== MGAL_10B014175, Syntaxin-binding protein 1 in Mytilus galloprovincialis ==

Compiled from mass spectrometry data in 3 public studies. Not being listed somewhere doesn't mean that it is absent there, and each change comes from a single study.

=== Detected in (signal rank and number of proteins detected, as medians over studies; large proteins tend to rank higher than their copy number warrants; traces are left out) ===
gill — no. 720 of 3600 (1 study)
hemocytes — no. 530 of 1100 (1 study)
oocytes — no. 1200 of 2700 (1 study)